# Proteins co-purifying with GFP-tagged TRIB3 lacking its N-terminal region in human HEK293T cells [1-157 of 631]

TRIB3 is a Tribbles pseudokinase with an intrinsically disordered N-terminal region, a central pseudokinase domain and a C-terminal tail that binds the E3 ligase COP1. A GFP-fused TRIB3 missing the N-terminal region was transiently expressed in HEK293T cells and pulled down with anti-GFP nanobody beads. Bound proteins were compared with pull-downs from cells expressing GFP alone.

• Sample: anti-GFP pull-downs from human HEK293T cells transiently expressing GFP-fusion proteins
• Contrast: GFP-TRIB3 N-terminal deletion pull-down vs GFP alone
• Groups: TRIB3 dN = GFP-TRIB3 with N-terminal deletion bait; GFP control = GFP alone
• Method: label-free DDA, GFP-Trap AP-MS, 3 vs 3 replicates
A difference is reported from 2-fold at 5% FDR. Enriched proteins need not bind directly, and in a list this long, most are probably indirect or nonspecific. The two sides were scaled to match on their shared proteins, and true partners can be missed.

Of 2684 proteins tested, 631 were enriched.

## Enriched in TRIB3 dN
{"gene": "TRIB3", "name": "Tribbles homolog 3", "fold_change": "29000-fold", "consistent_replicates": "3/3"}
{"gene": "TIMM8A", "name": "Mitochondrial import inner membrane translocase subunit Tim8 A", "fold_change": "2900-fold", "consistent_replicates": "3/3"}
{"gene": "TIMM13", "name": "Mitochondrial import inner membrane translocase subunit Tim13", "fold_change": "2200-fold", "consistent_replicates": "3/3"}
{"gene": "UBR5", "name": "E3 ubiquitin-protein ligase UBR5", "fold_change": "160-fold", "consistent_replicates": "3/3"}
{"gene": "KIAA0232", "name": "Uncharacterized protein KIAA0232", "fold_change": "150-fold", "consistent_replicates": "3/3"}
{"gene": "RBBP8", "name": "DNA endonuclease RBBP8", "fold_change": "120-fold", "consistent_replicates": "3/3"}
{"gene": "HSPD1", "name": "60 kDa heat shock protein, mitochondrial", "fold_change": "92-fold", "consistent_replicates": "3/3"}
{"gene": "PASK", "name": "PAS domain-containing serine/threonine-protein kinase", "fold_change": "90-fold", "consistent_replicates": "3/3"}
{"gene": "OBI1", "name": "ORC ubiquitin ligase 1", "fold_change": "78-fold", "consistent_replicates": "3/3"}
{"gene": "CCT7", "name": "T-complex protein 1 subunit eta", "fold_change": "78-fold", "consistent_replicates": "3/3"}
{"gene": "TCP1", "name": "T-complex protein 1 subunit alpha", "fold_change": "70-fold", "consistent_replicates": "3/3"}
{"gene": "CCT2", "name": "T-complex protein 1 subunit beta", "fold_change": "67-fold", "consistent_replicates": "3/3"}
{"gene": "CCT5", "name": "T-complex protein 1 subunit epsilon", "fold_change": "67-fold", "consistent_replicates": "3/3"}
{"gene": "EPS15", "name": "Epidermal growth factor receptor substrate 15", "fold_change": "64-fold", "consistent_replicates": "3/3"}
{"gene": "CCT6A", "name": "T-complex protein 1 subunit zeta", "fold_change": "64-fold", "consistent_replicates": "3/3"}
{"gene": "CCT4", "name": "T-complex protein 1 subunit delta", "fold_change": "63-fold", "consistent_replicates": "3/3"}
{"gene": "CCT8", "name": "T-complex protein 1 subunit theta", "fold_change": "63-fold", "consistent_replicates": "3/3"}
{"gene": "MLLT11", "name": "Protein AF1q", "fold_change": "54-fold", "consistent_replicates": "3/3"}
{"gene": "CCT3", "name": "T-complex protein 1 subunit gamma", "fold_change": "54-fold", "consistent_replicates": "3/3"}
{"gene": "DNAJA3", "name": "DnaJ homolog subfamily A member 3, mitochondrial", "fold_change": "48-fold", "consistent_replicates": "3/3"}
{"gene": "MGA", "name": "MAX gene-associated protein", "fold_change": "46-fold", "consistent_replicates": "3/3"}
{"gene": "USP54", "name": "Ubiquitin carboxyl-terminal hydrolase 54", "fold_change": "44-fold", "consistent_replicates": "3/3"}
{"gene": "TMEM263", "name": "Transmembrane protein 263", "fold_change": "43-fold", "consistent_replicates": "3/3"}
{"gene": "KNL1", "name": "Outer kinetochore KNL1 complex subunit KNL1", "fold_change": "43-fold", "consistent_replicates": "3/3"}
{"gene": "AKAP8L", "name": "A-kinase anchor protein 8-like", "fold_change": "41-fold", "consistent_replicates": "3/3"}
{"gene": "ZNF589", "name": "Zinc finger protein 589", "fold_change": "39-fold", "consistent_replicates": "3/3"}
{"gene": "MLF2", "name": "Myeloid leukemia factor 2", "fold_change": "38-fold", "consistent_replicates": "3/3"}
{"gene": "ZNF507", "name": "Zinc finger protein 507", "fold_change": "38-fold", "consistent_replicates": "3/3"}
{"gene": "E2F7", "name": "Transcription factor E2F7", "fold_change": "34-fold", "consistent_replicates": "3/3"}
{"gene": "SQSTM1", "name": "Sequestosome-1", "fold_change": "34-fold", "consistent_replicates": "3/3"}
{"gene": "DNAJA2", "name": "DnaJ homolog subfamily A member 2", "fold_change": "33-fold", "consistent_replicates": "3/3"}
{"gene": "WDR62", "name": "WD repeat-containing protein 62", "fold_change": "33-fold", "consistent_replicates": "3/3"}
{"gene": "H3C1/H3-4", "name": "Histone H3.1", "fold_change": "30-fold", "consistent_replicates": "3/3"}
{"gene": "TUBGCP6", "name": "Gamma-tubulin complex component 6", "fold_change": "30-fold", "consistent_replicates": "3/3"}
{"gene": "PARD3", "name": "Partitioning defective 3 homolog", "fold_change": "27-fold", "consistent_replicates": "3/3"}
{"gene": "UBR4", "name": "E3 ubiquitin-protein ligase UBR4", "fold_change": "26-fold", "consistent_replicates": "3/3"}
{"gene": "RCN2", "name": "Reticulocalbin-2", "fold_change": "25-fold", "consistent_replicates": "3/3"}
{"gene": "SDF2L1", "name": "Stromal cell-derived factor 2-like protein 1", "fold_change": "25-fold", "consistent_replicates": "3/3"}
{"gene": "IGBP1", "name": "Immunoglobulin-binding protein 1", "fold_change": "25-fold", "consistent_replicates": "3/3"}
{"gene": "ENTR1", "name": "Endosome-associated-trafficking regulator 1", "fold_change": "24-fold", "consistent_replicates": "3/3"}
{"gene": "PRKD2", "name": "Serine/threonine-protein kinase D2", "fold_change": "24-fold", "consistent_replicates": "3/3"}
{"gene": "DDX20", "name": "Probable ATP-dependent RNA helicase DDX20", "fold_change": "24-fold", "consistent_replicates": "3/3"}
{"gene": "MTCL2", "name": "Microtubule cross-linking factor 2", "fold_change": "23-fold", "consistent_replicates": "3/3"}
{"gene": "FAM193A", "name": "Protein FAM193A", "fold_change": "23-fold", "consistent_replicates": "3/3"}
{"gene": "ZKSCAN1", "name": "Zinc finger protein with KRAB and SCAN domains 1", "fold_change": "23-fold", "consistent_replicates": "3/3"}
{"gene": "MDN1", "name": "Midasin", "fold_change": "22-fold", "consistent_replicates": "3/3"}
{"gene": "ZNF281", "name": "Zinc finger protein 281", "fold_change": "21-fold", "consistent_replicates": "3/3"}
{"gene": "P4HA1", "name": "Prolyl 4-hydroxylase subunit alpha-1", "fold_change": "21-fold", "consistent_replicates": "3/3"}
{"gene": "ZNF655", "name": "Zinc finger protein 655", "fold_change": "21-fold", "consistent_replicates": "3/3"}
{"gene": "PRR14L", "name": "Protein PRR14L", "fold_change": "21-fold", "consistent_replicates": "3/3"}
{"gene": "ZBTB10", "name": "Zinc finger and BTB domain-containing protein 10", "fold_change": "20-fold", "consistent_replicates": "3/3"}
{"gene": "AIFM1", "name": "Apoptosis-inducing factor 1, mitochondrial", "fold_change": "19-fold", "consistent_replicates": "3/3"}
{"gene": "HUWE1", "name": "E3 ubiquitin-protein ligase HUWE1", "fold_change": "19-fold", "consistent_replicates": "3/3"}
{"gene": "POLR2B", "name": "DNA-directed RNA polymerase II subunit RPB2", "fold_change": "19-fold", "consistent_replicates": "3/3"}
{"gene": "MAGED4", "name": "Melanoma-associated antigen D4", "fold_change": "18-fold", "consistent_replicates": "3/3"}
{"gene": "SUGP2", "name": "SURP and G-patch domain-containing protein 2", "fold_change": "18-fold", "consistent_replicates": "3/3"}
{"gene": "PSMD11", "name": "26S proteasome non-ATPase regulatory subunit 11", "fold_change": "18-fold", "consistent_replicates": "3/3"}
{"gene": "ANKRD40", "name": "Ankyrin repeat domain-containing protein 40", "fold_change": "18-fold", "consistent_replicates": "3/3"}
{"gene": "PHLDB3", "name": "Pleckstrin homology-like domain family B member 3", "fold_change": "18-fold", "consistent_replicates": "3/3"}
{"gene": "MAGED1", "name": "Melanoma-associated antigen D1", "fold_change": "18-fold", "consistent_replicates": "3/3"}
{"gene": "POLR2L", "name": "DNA-directed RNA polymerases I, II, and III subunit RPABC5", "fold_change": "18-fold", "consistent_replicates": "3/3"}
{"gene": "IRS4", "name": "Insulin receptor substrate 4", "fold_change": "17-fold", "consistent_replicates": "3/3"}
{"gene": "WASF2", "name": "Actin-binding protein WASF2", "fold_change": "17-fold", "consistent_replicates": "3/3"}
{"gene": "QSER1", "name": "Glutamine and serine-rich protein 1", "fold_change": "17-fold", "consistent_replicates": "3/3"}
{"gene": "PPP6R3", "name": "Serine/threonine-protein phosphatase 6 regulatory subunit 3", "fold_change": "17-fold", "consistent_replicates": "3/3"}
{"gene": "LZTS2", "name": "Leucine zipper putative tumor suppressor 2", "fold_change": "17-fold", "consistent_replicates": "3/3"}
{"gene": "ZBTB33", "name": "Transcriptional regulator Kaiso", "fold_change": "17-fold", "consistent_replicates": "3/3"}
{"gene": "POLR2C", "name": "DNA-directed RNA polymerase II subunit RPB3", "fold_change": "17-fold", "consistent_replicates": "3/3"}
{"gene": "ZBTB34", "name": "Zinc finger and BTB domain-containing protein 34", "fold_change": "16-fold", "consistent_replicates": "3/3"}
{"gene": "POLE", "name": "DNA polymerase epsilon catalytic subunit A", "fold_change": "16-fold", "consistent_replicates": "3/3"}
{"gene": "ATP2A2", "name": "Sarcoplasmic/endoplasmic reticulum calcium ATPase 2", "fold_change": "16-fold", "consistent_replicates": "3/3"}
{"gene": "PIK3R2", "name": "Phosphatidylinositol 3-kinase regulatory subunit beta", "fold_change": "16-fold", "consistent_replicates": "3/3"}
{"gene": "PPHLN1", "name": "Periphilin 1", "fold_change": "16-fold", "consistent_replicates": "3/3"}
{"gene": "LTBP4", "name": "Latent-transforming growth factor beta-binding protein 4", "fold_change": "16-fold", "consistent_replicates": "3/3"}
{"gene": "TIMM50", "name": "Mitochondrial import inner membrane translocase subunit TIM50", "fold_change": "15-fold", "consistent_replicates": "3/3"}
{"gene": "CLSPN", "name": "Claspin", "fold_change": "15-fold", "consistent_replicates": "3/3"}
{"gene": "OTUD4", "name": "OTU domain-containing protein 4", "fold_change": "15-fold", "consistent_replicates": "3/3"}
{"gene": "ZNF318", "name": "Zinc finger protein 318", "fold_change": "14-fold", "consistent_replicates": "3/3"}

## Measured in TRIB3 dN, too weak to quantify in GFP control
{"gene": "COP1", "protein": "E3 ubiquitin-protein ligase COP1", "replicates_detected": "3/3"}
{"gene": "EFCAB5", "protein": "EF-hand calcium-binding domain-containing protein 5", "replicates_detected": "3/3"}
{"gene": "GPRASP2", "protein": "G-protein coupled receptor-associated sorting protein 2", "replicates_detected": "3/3"}
{"gene": "ATF4", "protein": "Cyclic AMP-dependent transcription factor ATF-4", "replicates_detected": "3/3"}
{"gene": "MSI1", "protein": "RNA-binding protein Musashi homolog 1", "replicates_detected": "3/3"}
{"gene": "UBR2", "protein": "E3 ubiquitin-protein ligase UBR2", "replicates_detected": "3/3"}
{"gene": "WDR6", "protein": "tRNA (34-2'-O)-methyltransferase regulator WDR6", "replicates_detected": "3/3"}
{"gene": "BAG6", "protein": "Large proline-rich protein BAG6", "replicates_detected": "3/3"}
{"gene": "ZMYM2", "protein": "Zinc finger MYM-type protein 2", "replicates_detected": "3/3"}
{"gene": "BCAS2", "protein": "Pre-mRNA-splicing factor SPF27", "replicates_detected": "3/3"}
{"gene": "AMER1", "protein": "APC membrane recruitment protein 1", "replicates_detected": "3/3"}
{"gene": "NBR1", "protein": "Next to BRCA1 gene 1 protein", "replicates_detected": "3/3"}
{"gene": "MAPK6", "protein": "Mitogen-activated protein kinase 6", "replicates_detected": "3/3"}
{"gene": "STK40", "protein": "Serine/threonine-protein kinase 40", "replicates_detected": "3/3"}
{"gene": "MTR", "protein": "Methionine synthase", "replicates_detected": "3/3"}
{"gene": "AHDC1", "protein": "Transcription factor Gibbin", "replicates_detected": "3/3"}
{"gene": "UBL4A", "protein": "Ubiquitin-like protein 4A", "replicates_detected": "3/3"}
{"gene": "TRAPPC2L", "protein": "Trafficking protein particle complex subunit 2-like protein", "replicates_detected": "3/3"}
{"gene": "RAD54L2", "protein": "Helicase ARIP4", "replicates_detected": "3/3"}
{"gene": "PEX19/DCAF8", "protein": "Peroxisomal biogenesis factor 19", "replicates_detected": "3/3"}
{"gene": "HJURP", "protein": "Holliday junction recognition protein", "replicates_detected": "3/3"}
{"gene": "DET1", "protein": "DET1 homolog", "replicates_detected": "3/3"}
{"gene": "ZNF460", "protein": "Zinc finger protein 460", "replicates_detected": "3/3"}
{"gene": "KCMF1", "protein": "E3 ubiquitin-protein ligase KCMF1", "replicates_detected": "3/3"}
{"gene": "SETD5", "protein": "Histone-lysine N-methyltransferase SETD5", "replicates_detected": "3/3"}
{"gene": "RUSC2", "protein": "AP-4 complex accessory subunit RUSC2", "replicates_detected": "3/3"}
{"gene": "ZBTB5", "protein": "Zinc finger and BTB domain-containing protein 5", "replicates_detected": "3/3"}
{"gene": "ARMCX5", "protein": "Armadillo repeat-containing X-linked protein 5", "replicates_detected": "3/3"}
{"gene": "FAM135A", "protein": "Protein FAM135A", "replicates_detected": "3/3"}
{"gene": "BORA", "protein": "Protein aurora borealis", "replicates_detected": "3/3"}
{"gene": "PLCH1", "protein": "1-phosphatidylinositol 4,5-bisphosphate phosphodiesterase eta-1", "replicates_detected": "3/3"}
{"gene": "PEX1", "protein": "Peroxisomal ATPase PEX1", "replicates_detected": "3/3"}
{"gene": "ZNF195", "protein": "Zinc finger protein 195", "replicates_detected": "3/3"}
{"gene": "ZNF746", "protein": "Zinc finger protein 746", "replicates_detected": "3/3"}
{"gene": "HELZ", "protein": "Probable helicase with zinc finger domain", "replicates_detected": "3/3"}
{"gene": "LIN54", "protein": "Protein lin-54 homolog", "replicates_detected": "3/3"}
{"gene": "WDR59", "protein": "GATOR2 complex protein WDR59", "replicates_detected": "3/3"}
{"gene": "SIPA1L1", "protein": "Signal-induced proliferation-associated 1-like protein 1", "replicates_detected": "3/3"}
{"gene": "IFT22", "protein": "Intraflagellar transport protein 22 homolog", "replicates_detected": "3/3"}
{"gene": "ETV3", "protein": "ETS translocation variant 3", "replicates_detected": "3/3"}
{"gene": "CEP78", "protein": "Centrosomal protein of 78 kDa", "replicates_detected": "3/3"}
{"gene": "LAS1L", "protein": "Ribosomal biogenesis protein LAS1L", "replicates_detected": "3/3"}
{"gene": "MAFG/MAFK", "protein": "Transcription factor MafG", "replicates_detected": "3/3"}
{"gene": "TBK1", "protein": "Serine/threonine-protein kinase TBK1", "replicates_detected": "3/3"}
{"gene": "NOL9", "protein": "Polynucleotide 5'-hydroxyl-kinase NOL9", "replicates_detected": "3/3"}
{"gene": "APC", "protein": "Adenomatous polyposis coli protein", "replicates_detected": "3/3"}
{"gene": "ZNF316", "protein": "Zinc finger protein 316", "replicates_detected": "3/3"}
{"gene": "KIF24", "protein": "Kinesin-like protein KIF24", "replicates_detected": "3/3"}
{"gene": "FAM171A1", "protein": "Protein FAM171A1", "replicates_detected": "3/3"}
{"gene": "DNAJB12", "protein": "DnaJ homolog subfamily B member 12", "replicates_detected": "3/3"}
{"gene": "CCDC8", "protein": "Coiled-coil domain-containing protein 8", "replicates_detected": "3/3"}
{"gene": "CDCA2", "protein": "Cell division cycle-associated protein 2", "replicates_detected": "3/3"}
{"gene": "TTI1", "protein": "TELO2-interacting protein 1 homolog", "replicates_detected": "3/3"}
{"gene": "LTV1", "protein": "Protein LTV1 homolog", "replicates_detected": "3/3"}
{"gene": "SPICE1", "protein": "Spindle and centriole-associated protein 1", "replicates_detected": "3/3"}
{"gene": "IFT140", "protein": "Intraflagellar transport protein 140 homolog", "replicates_detected": "3/3"}
{"gene": "ALG13", "protein": "UDP-N-acetylglucosamine transferase subunit ALG13", "replicates_detected": "3/3"}
{"gene": "RFWD3", "protein": "E3 ubiquitin-protein ligase RFWD3", "replicates_detected": "3/3"}
{"gene": "ZDBF2", "protein": "DBF4-type zinc finger-containing protein 2", "replicates_detected": "3/3"}
{"gene": "ESF1", "protein": "ESF1 homolog", "replicates_detected": "3/3"}
{"gene": "GTF3C2", "protein": "General transcription factor 3C polypeptide 2", "replicates_detected": "3/3"}
{"gene": "ZNF446", "protein": "Zinc finger protein 446", "replicates_detected": "3/3"}
{"gene": "EXOSC9", "protein": "Exosome complex component RRP45", "replicates_detected": "3/3"}
{"gene": "FAM83H", "protein": "Protein FAM83H", "replicates_detected": "3/3"}
{"gene": "PLEKHG1", "protein": "Pleckstrin homology domain-containing family G member 1", "replicates_detected": "3/3"}
{"gene": "FAM171A2", "protein": "Protein FAM171A2", "replicates_detected": "3/3"}
{"gene": "MTBP", "protein": "Mdm2-binding protein", "replicates_detected": "3/3"}
{"gene": "NOTCH2", "protein": "Neurogenic locus notch homolog protein 2", "replicates_detected": "3/3"}
{"gene": "CCDC97", "protein": "Coiled-coil domain-containing protein 97", "replicates_detected": "3/3"}
{"gene": "ZGRF1", "protein": "5'-3' DNA helicase ZGRF1", "replicates_detected": "3/3"}
{"gene": "KDM4B", "protein": "Lysine-specific demethylase 4B", "replicates_detected": "3/3"}
{"gene": "MEA1", "protein": "Male-enhanced antigen 1", "replicates_detected": "3/3"}
{"gene": "CPAP", "protein": "Centrosomal P4.1-associated protein", "replicates_detected": "3/3"}
{"gene": "PSMD12", "protein": "26S proteasome non-ATPase regulatory subunit 12", "replicates_detected": "3/3"}
{"gene": "N4BP2", "protein": "NEDD4-binding protein 2", "replicates_detected": "3/3"}
{"gene": "IFFO1", "protein": "Non-homologous end joining factor IFFO1", "replicates_detected": "3/3"}
{"gene": "INTS3", "protein": "Integrator complex subunit 3", "replicates_detected": "3/3"}
{"gene": "MEX3A", "protein": "RNA-binding protein MEX3A", "replicates_detected": "3/3"}
{"gene": "DCLRE1A", "protein": "DNA cross-link repair 1A protein", "replicates_detected": "3/3"}

All eight subunits of the CCT/TRiC chaperonin are strongly enriched, as are the mitochondrial chaperones TIMM8A, TIMM13, HSPD1 and DNAJA3. This suggests that the truncated protein is partly handled as a folding client. COP1 still co-purifies, consistent with its binding motif in the C-terminal tail remaining intact, and ATF4 is also found only with the bait.